== GOPC (Golgi associated PDZ and coiled-coil motif containing), Equus caballus [A0A9L0RGQ4] ==

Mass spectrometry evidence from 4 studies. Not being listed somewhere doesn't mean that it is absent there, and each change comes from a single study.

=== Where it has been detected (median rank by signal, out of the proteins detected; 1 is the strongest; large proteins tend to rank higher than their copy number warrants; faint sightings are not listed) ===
  superficial digital flexor tendon — rank 2000 of 4600 (1 study)
  myofibroblasts — rank 1700 of 3200 (1 study)
  common digital extensor tendon — rank 2000 of 3800 (1 study)
  articular cartilage — rank 1900 of 3000 (1 study)
  right ventricle — rank 2500 of 4600 (1 study)
  left ventricle — rank 2500 of 4500 (1 study)
  left atrium — rank 2500 of 4500 (1 study)
  right atrium — rank 2600 of 4800 (1 study)
  deep digital flexor tendon — rank 2600 of 3900 (1 study)